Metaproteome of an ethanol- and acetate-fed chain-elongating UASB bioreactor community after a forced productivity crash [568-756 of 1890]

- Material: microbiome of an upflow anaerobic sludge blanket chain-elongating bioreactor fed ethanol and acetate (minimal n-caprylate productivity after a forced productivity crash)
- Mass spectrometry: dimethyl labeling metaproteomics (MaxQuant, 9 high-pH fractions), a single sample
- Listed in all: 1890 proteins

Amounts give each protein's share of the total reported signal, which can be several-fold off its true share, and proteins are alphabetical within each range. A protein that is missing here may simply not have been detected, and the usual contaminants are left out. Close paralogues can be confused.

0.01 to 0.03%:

| Id | Description |
| --- | --- |
| AFAEDCOF_04313 | 18 kDa heat shock protein - Clostridium sp. JN-1 |
| AFAEDCOF_04652 | 30S ribosomal protein S3 - Clostridium lundense |
| AFAEDCOF_04672 | 30S ribosomal protein S4 - Clostridium |
| AFAEDCOF_04703 | Thioredoxin - Clostridium liquoris |
| AFAEDCOF_05814 | putative 6-phospho-beta-glucosidase - Desnuesiella massiliensis |
| AFAEDCOF_06329 | 30S ribosomal protein S2 - Clostridium sp. JN-9 |
| AFAEDCOF_09981 | Chaperone protein ClpB - Unknown |
| AFAEDCOF_10104 | hypothetical protein - Acetobacter |
| AFEONCJP_02826 | 30S ribosomal protein S8 - Clostridium tetanomorphum |
| AFEONCJP_04550 | 30S ribosomal protein S16 - Unknown |
| AJLMCLJA_00319 | hypothetical protein - Desulfovibrio |
| AJLMCLJA_00358 | hypothetical protein - Desulfovibrio sp. AM18-2 |
| AJLMCLJA_02121 | Periplasmic |
| AJLMCLJA_02180 | ATP synthase subunit alpha - Desulfovibrio |
| BKBEAHCH_00272 | Bacterial non-heme ferritin - Unknown |
| BKBEAHCH_00287 | Arginine-binding extracellular protein ArtP - Clostridiales bacterium |
| BKBEAHCH_00434 | Bifunctional purine biosynthesis protein PurH - Clostridiales bacterium |
| BKBEAHCH_00489 | Nucleoid-associated protein - Clostridiales bacterium |
| BLCCOBKB_01793 | Acetate kinase - Clostridium kluyveri |
| BLCCOBKB_01923 | Proton-translocating ferredoxin:NAD(+) oxidoreductase complex subunit C - Clostridium kluyveri |
| BLCCOBKB_02075 | hypothetical protein - Clostridium kluyveri NBRC 12016 |
| BLCCOBKB_02870 | Inosine-5-monophosphate dehydrogenase - Clostridium kluyveri |
| BLCCOBKB_02997 | putative protein YjdJ - Clostridium kluyveri |
| BLCCOBKB_03107 | 50S ribosomal protein L5 - Clostridium kluyveri |
| BLCCOBKB_03111 | 50S ribosomal protein L29 - Clostridium kluyveri |
| BLCCOBKB_04061 | ATP-dependent Clp protease proteolytic subunit - Clostridium kluyveri |
| CGNLGMEB_00119 | hypothetical protein - Methanobacterium paludis |
| CGNLGMEB_00122 | Aspartate-semialdehyde dehydrogenase 2 - Methanobacterium congolense |
| CGNLGMEB_00128 | hypothetical protein - Methanobacterium congolense |
| CGNLGMEB_00351 | Inosine-5-monophosphate dehydrogenase - Methanobacterium congolense |
| CGNLGMEB_01909 | Hydroxylamine reductase - Methanobacterium congolense |
| CGNLGMEB_02346 | hypothetical protein - Methanobacterium congolense |
| DGCICPNH_00670 | hypothetical protein - Methanobacteriaceae |
| DKENKKIK_00937 | Uridylate kinase - Clostridiales |
| DOMFCAEI_00774 | Rubrerythrin - Eggerthella |
| DOMFCAEI_00846 | 30S ribosomal protein S10 - Unknown |
| DPEBAHAF_00180 | Bifunctional purine biosynthesis protein PurH - Clostridium kluyveri |
| ENPLCKIN_00094 | 50S ribosomal protein L17 - Unknown |
| ENPLCKIN_00834 | ATP synthase subunit beta - Acetobacter |
| ENPLCKIN_00882 | Malate synthase G - Unknown |
| ENPLCKIN_01456 | hypothetical protein - Unknown |
| ENPLCKIN_01873 | Aldehyde dehydrogenase - Unknown |
| ENPLCKIN_02087 | Aconitate hydratase B - Unknown |
| FBMCFOHI_00091 | hypothetical protein - unclassified Methanobacterium |
| FBMCFOHI_00660 | hypothetical protein - Methanobacterium congolense |
| FBMCFOHI_00812 | hypothetical protein - Methanobacterium congolense |
| FBMCFOHI_00818 | hypothetical protein - Methanobacterium congolense |
| FBMCFOHI_00961 | A-adding tRNA nucleotidyltransferase - Methanobacterium congolense |
| FBMCFOHI_00995 | Ferredoxin-type protein NapF - Methanobacterium congolense |
| FBMCFOHI_01263 | hypothetical protein - Methanobacterium congolense |
| FBMCFOHI_01318 | hypothetical protein - Methanobacterium congolense |
| FBMCFOHI_01788 | hypothetical protein - Methanobacterium congolense |
| FBMCFOHI_02744 | hypothetical protein - Methanobacterium congolense |
| FBMCFOHI_02806 | Rubrerythrin-1 - Methanobacterium congolense |
| FIDIJFMP_00582 | hypothetical protein - Unknown |
| GIECBLKB_00498 | Sulfate adenylyltransferase - Desulfovibrio |
| GIECBLKB_01237 | Adenylylsulfate reductase subunit alpha - Desulfovibrio sp. AM18-2 |
| GPCMENHO_00160 | hypothetical protein - Paenibacillus |
| HDAELONP_00309 | Desulfoferrodoxin - Clostridium sp. KNHs216 |
| HECPDKDE_00105 | Superoxide dismutase |
| IELELBAD_00311 | Small, acid-soluble spore protein C2 - Clostridium kluyveri |
| IELELBAD_05784 | hypothetical protein - Oscillibacter valericigenes |
| IFANIBPA_00517 | Rubrerythrin-2 - Oscillibacter ruminantium |
| IFANIBPA_00778 | Uridylate kinase - Bacillaceae |
| IFANIBPA_01296 | Crotonobetainyl-CoA reductase - Clostridium jeddahense |
| IFANIBPA_01340 | Acyl-CoA dehydrogenase, short-chain specific - Oscillibacter ruminantium |
| IFANIBPA_01342 | Short-chain-enoyl-CoA hydratase - Oscillibacter ruminantium |
| IFANIBPA_01381 | NAD-specific glutamate dehydrogenase - environmental samples <firmicutes,genus Oscillibacter |
| IFANIBPA_01393 | 50S ribosomal protein L7/L12 - Oscillibacter sp. PC13 |
| IFANIBPA_02302 | Acetyl-CoA acetyltransferase - Oscillibacter valericigenes |
| IFANIBPA_05290 | hypothetical protein - Oscillibacter ruminantium |
| IFANIBPA_05349 | Enolase - Clostridium sp. MSTE9 |
| IFANIBPA_05697 | Phosphate acetyltransferase - Oscillibacter valericigenes |
| IFBLFBGO_02382 | hypothetical protein - Unknown |
| IFBLFBGO_07842 | hypothetical protein - Clostridium sp. W14A |
| IFBLFBGO_08083 | Pyridoxal 5-phosphate synthase subunit PdxS - Bacteria |
| IFBLFBGO_08447 | Serine--tRNA ligase - Clostridiales bacterium |
| IFBLFBGO_08604 | Phosphate-binding protein PstS 2 - Clostridiales bacterium |
| IFBLFBGO_08647 | Aspartate 1-decarboxylase - Unknown |
| IFBLFBGO_08754 | Alanine--tRNA ligase - Clostridiales bacterium NK3B98 |
| IFBLFBGO_08799 | hypothetical protein - Unknown |
| IFBLFBGO_08811 | Ribonuclease - Unknown |
| IFBLFBGO_08812 | putative copper-importing P-type ATPase A - Clostridiales |
| IFBLFBGO_08855 | ATP-dependent Clp protease ATP-binding subunit ClpX - Eukaryota |
| ILIDABPK_02614 | hypothetical protein - Unknown |
| ILIDABPK_03373 | Chaperone protein dnaK2 - Bacteria |
| IPPCPOAB_06521 | 50S ribosomal protein L5 - Pygmaiobacter massiliensis |
| JIBEDEBP_02302 | DNA-binding protein HU - Tissierellaceae |
| KAMHCGAJ_00350 | Oligosaccharides import ATP-binding protein MsmX - Sphaerochaeta pleomorpha |
| KAMHCGAJ_00644 | hypothetical protein - Sphaerochaeta pleomorpha |
| KAMHCGAJ_01144 | 10 kDa chaperonin - Unknown |
| KAMHCGAJ_01501 | hypothetical protein - Unknown |
| KDODCLLP_00906 | Coenzyme A disulfide reductase - Oscillibacter valericigenes |
| KDODCLLP_01260 | Pyruvate:ferredoxin oxidoreductase - Oscillibacter sp. PC13 |
| LFLGAOMM_02097 | hypothetical protein - Streptococcus |
| LFLGAOMM_02982 | 60 kDa chaperonin - environmental samples <firmicutes,phylum Firmicutes |
| LFLGAOMM_03052 | (R)-specific enoyl-CoA hydratase - Lachnospiraceae |
| LFLGAOMM_04001 | Desulfoferrodoxin - Negativicutes |
| LFLGAOMM_04077 | Dihydrolipoyllysine-residue acetyltransferase component of pyruvate dehydrogenase complex - Clostridia bacterium |
| LFLGAOMM_04960 | Reverse rubrerythrin-1 - Oscillibacter valericigenes |
| LFLGAOMM_07934 | HPr kinase/phosphorylase - Papillibacter cinnamivorans |
| LFLGAOMM_07954 | DNA-directed RNA polymerase subunit omega - Intestinimonas massiliensis |
| LFLGAOMM_08005 | Tryptophan synthase beta chain - Peptostreptococcaceae |
| LFLGAOMM_08212 | hypothetical protein - Lachnospiraceae |
| LFLGAOMM_08269 | NADP-reducing hydrogenase subunit HndA - Unknown |
| LFLGAOMM_08320 | Ribosomal RNA small subunit methyltransferase D - unclassified Flavonifractor |
| LFLGAOMM_08362 | Thioredoxin - unclassified Butyricicoccus |
| LFLGAOMM_08474 | Carbamoyl-phosphate synthase large chain - Clostridiales bacterium NK3B98 |
| LFLGAOMM_08545 | 2,3-bisphosphoglycerate-independent phosphoglycerate mutase - Clostridiales bacterium |
| LFLGAOMM_08590 | NAD-dependent protein deacetylase - Clostridiales bacterium |
| LFLGAOMM_08678 | Arginine biosynthesis bifunctional protein ArgJ - Clostridiales bacterium |
| LFLGAOMM_08759 | Diaminopropionate ammonia-lyase - Clostridiales bacterium |
| LFLGAOMM_08813 | hypothetical protein - Unknown |
| LFLGAOMM_08836 | Iron-sulfur cluster carrier protein - Clostridiales bacterium |
| LFLGAOMM_08916 | hypothetical protein - Clostridiales bacterium |
| LFLGAOMM_08980 | Phosphocarrier protein HPr - Unknown |
| LFLGAOMM_09032 | Ribosomal RNA small subunit methyltransferase G - Clostridiales bacterium |
| LFLGAOMM_09084 | 3-oxoacyl-[acyl-carrier-protein] synthase 2 - Clostridiales bacterium |
| LFLGAOMM_09088 | Acyl carrier protein - Clostridiales bacterium |
| LGFCCBFH_00051 | hypothetical protein - Methanobacterium congolense |
| LNDDGCEA_01736 | Small, acid-soluble spore protein C2 - unclassified Oscillibacter |
| MIOKOMPF_01580 | Cold shock protein 2 - Clostridium kluyveri |
| MIOKOMPF_01936 | hypothetical protein - Clostridium kluyveri |
| MIOKOMPF_03015 | 30S ribosomal protein S7 - Clostridium kluyveri |
| MIOKOMPF_03019 | 50S ribosomal protein L3 - Clostridium kluyveri |
| MIOKOMPF_03512 | Crotonobetainyl-CoA reductase - Clostridium kluyveri |
| MIOKOMPF_03687 | Copper chaperone CopZ - Clostridium kluyveri |
| MIOKOMPF_03716 | Cysteine desulfurase IscS - Clostridium kluyveri |
| MIOKOMPF_04267 | Iron-sulfur cluster assembly scaffold protein IscU - Clostridium kluyveri |
| MIOKOMPF_04697 | Ferredoxin-dependent glutamate synthase 1 - Clostridium kluyveri |
| NCPHFAEJ_00147 | Hydroxymethylglutaryl-CoA synthase - Methanobacterium congolense |
| NIAEOJFJ_02694 | Elongation factor Tu - Oscillibacter |
| ODIOCGBL_00327 | A-type flagellin - Pygmaiobacter massiliensis |
| PAGFIMGN_00419 | Isocitrate lyase - Unknown |
| PAGFIMGN_00988 | hypothetical protein - Unknown |
| PAGFIMGN_01722 | Fructose-bisphosphate aldolase class 1 - Unknown |
| PAGFIMGN_02403 | Trigger factor - Unknown |
| PAGFIMGN_02612 | Elongation factor Tu - Acetobacter |
| PAGFIMGN_02619 | 50S ribosomal protein L1 - Unknown |
| PCICCDGE_00370 | 2-amino-4-ketopentanoate thiolase alpha subunit - Clostridium magnum |
| PCICCDGE_01151 | Hydrogenase maturation factor HypB - Clostridiales bacterium oral taxon 876 |
| PCICCDGE_02349 | hypothetical protein - Unknown |
| PCICCDGE_02546 | Hydroxypyruvate reductase - Clostridiales bacterium oral taxon 876 |
| PCICCDGE_02636 | N-acetylmuramoyl-L-alanine amidase LytC - Unknown |
| PCICCDGE_02805 | S-adenosylmethionine synthase - Clostridiales |
| PCICCDGE_04386 | 4-hydroxy-3-methylbut-2-enyl diphosphate reductase - Clostridium |
| PCICCDGE_05089 | hypothetical protein - Clostridiales |
| PCICCDGE_05717 | GTP 3,8-cyclase - Clostridium |
| PCICCDGE_05822 | General stress protein CTC - Clostridium sp. JN-9 |
| PCICCDGE_06910 | 50S ribosomal protein L6 - Clostridium |
| PCICCDGE_06924 | 50S ribosomal protein L4 - unclassified Clostridium |
| PCICCDGE_06940 | Elongation factor Tu - Clostridium |
| PCICCDGE_07437 | L-erythro-3,5-diaminohexanoate dehydrogenase - Clostridiaceae |
| PCICCDGE_08758 | NAD(P)H-quinone oxidoreductase subunit J, chloroplastic - Clostridiales bacterium oral taxon 876 |
| PCICCDGE_08834 | Small, acid-soluble spore protein C2 - Clostridiales bacterium oral taxon 876 |
| PCICCDGE_09174 | Aldehyde oxidoreductase - Pelotomaculum |
| PKCPOGDP_00415 | Fructose-bisphosphate aldolase - Clostridiales bacterium |
| POFJKABE_00543 | Acyl carrier protein - Bacteria |

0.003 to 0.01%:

| Id | Protein |
| --- | --- |
| AFEONCJP_00496 | Protein QmcA - Caloramator |
| BMANEDBH_00240 | hypothetical protein - Unknown |
| CGNLGMEB_00187 | ATP-dependent zinc metalloprotease FtsH - Methanobacterium congolense |
| CGNLGMEB_00800 | hypothetical protein - Methanobacterium congolense |
| CGNLGMEB_01014 | hypothetical protein - Methanobacterium congolense |
| CGNLGMEB_02223 | Beta-ketoadipyl-CoA thiolase - Methanobacterium congolense |
| EDLHGOAP_00331 | hypothetical protein - Methanobacteriaceae |
| EOEMFCMO_01560 | D-ornithine 4,5-aminomutase subunit beta - Firmicutes bacterium |
| FMGJKLGJ_00018 | hypothetical protein - Clostridium |
| IFANIBPA_05618 | putative oxidoreductase YdhV - Lachnospiraceae bacterium |
| IFBLFBGO_08523 | Aspartokinase - Clostridiales bacterium |
| IFBLFBGO_08590 | hypothetical protein - Bacteria |
| IFBLFBGO_08883 | Pyrophosphate--fructose 6-phosphate 1-phosphotransferase - Butyricicoccus |
| ILIDABPK_01123 | 1,3-propanediol dehydrogenase - Clostridiales |
| JIBEDEBP_01939 | Thioredoxin - Tissierellaceae |
| KAMHCGAJ_01853 | hypothetical protein - Treponema |
| KDODCLLP_04979 | hypothetical protein - Flavonifractor plautii |
| KKDAODCM_01325 | hypothetical protein - Caproiciproducens sp. NJN-50 |
| LFLGAOMM_07994 | 4-hydroxy-tetrahydrodipicolinate reductase - Clostridiales bacterium NK3B98 |
| LFLGAOMM_07995 | Aspartokinase - Clostridiales bacterium NK3B98 |
| LFLGAOMM_08891 | Diaminopimelate decarboxylase - Clostridiales bacterium |
| LNDDGCEA_01535 | hypothetical protein - Unknown |
| MIOKOMPF_03748 | hypothetical protein - Clostridium kluyveri |
| MIOKOMPF_04035 | Formate acetyltransferase - Clostridium kluyveri |
| PAGFIMGN_00368 | ATP synthase subunit alpha - Unknown |
| PCICCDGE_02241 | 30S ribosomal protein S6 - Clostridium |
| PCICCDGE_04607 | Pyruvate:ferredoxin oxidoreductase - Clostridiales |
| PCICCDGE_04977 | NAD-specific glutamate dehydrogenase - Clostridiales |
| PCICCDGE_05514 | PTS system 2-O-alpha-mannosyl-D-glycerate-specific EIIABC component - Clostridium |
| PCICCDGE_06853 | Thioredoxin 1 - Clostridium |
| POFJKABE_03012 | Fructose-bisphosphate aldolase - unclassified Bacteroidaceae |